# Rattus norvegicus L1cam Neural cell adhesion molecule L1 [Q05695]

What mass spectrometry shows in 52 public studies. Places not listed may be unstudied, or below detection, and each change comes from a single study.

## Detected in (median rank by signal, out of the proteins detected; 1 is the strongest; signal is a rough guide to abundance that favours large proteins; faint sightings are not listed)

lateral septum	rank 300 of 3800 (1 study)
medial amygdala	rank 360 of 4500 (1 study)
neurointermediate lobe of pituitary	rank 490 of 7400 (2 studies, 410 to 560)
visual cortex	rank 250 of 1900 (1 study)
cortical neurons	rank 340 of 3300 (2 studies, 210 to 470)
cultured neuronal cells	rank 620 of 6300 (1 study)
neocortex	rank 480 of 3300 (1 study)
frontal cortex	rank 850 of 5800 (2 studies, 830 to 880)
brain	rank 680 of 3000 (8 studies, middle half 520 to 910)
nucleus accumbens	rank 1000 of 5900 (2 studies, 790 to 1200)
hippocampus	rank 860 of 4200 (10 studies, middle half 560 to 1100)
cerebellum molecular layer	rank 1000 of 5100 (1 study)
spinal cord	rank 1200 of 5500 (4 studies, 720 to 1700)
cerebral cortex	rank 1000 of 3900 (1 study)
urine	rank 820 of 1900 (1 study)
medial prefrontal cortex	rank 1400 of 4500 (1 study)
spinal dorsal horn	rank 940 of 1700 (1 study)
cerebellar white matter	rank 1800 of 4900 (1 study)
PC12 cells	rank 1700 of 3700 (2 studies, 1500 to 2000)
heart	rank 3000 of 5700 (2 studies, 2800 to 3100)
right atrium	rank 3300 of 5700 (1 study)
left atrium	rank 3400 of 5600 (1 study)
trigeminal ganglion	rank 3100 of 4800 (1 study)

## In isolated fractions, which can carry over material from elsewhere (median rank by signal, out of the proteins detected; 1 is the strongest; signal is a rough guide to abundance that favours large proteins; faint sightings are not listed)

cortical neurons, cell surface	rank 23 of 830 (1 study)
cultured neuronal cells, culture medium	rank 62 of 2900 (1 study)
PC12 cells, culture medium	rank 88 of 1600 (2 studies, 68 to 110)
hippocampus, synaptoneurosomes	rank 220 of 3800 (1 study)
frontal cortex, synaptosomes	rank 540 of 6700 (1 study)
cultured neurons, membranes	rank 340 of 2300 (1 study)
striatum, membranes	rank 370 of 2400 (1 study)
prefrontal cortex, non-synaptic mitochondria	rank 250 of 960 (1 study)
prefrontal cortex, synaptosomes	rank 360 of 1800 (1 study)
brain, synaptic vesicles	rank 480 of 2300 (2 studies, 290 to 680)

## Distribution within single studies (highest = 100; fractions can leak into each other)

brain 100, spleen 30, kidney 4

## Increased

secreted proteins in the culture medium of rat PC12 cells | VAMP7 knockout vs wild type | 3.4-fold (n=3)

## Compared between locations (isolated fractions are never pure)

Rattus norvegicus | brain vs liver | quantified only in brain (n=3)
heart tissue of rats | left atrium vs left ventricle | 3.1-fold higher (n=3)
Rattus norvegicus | liver vs brain | quantified only in brain (n=8, technical repeats)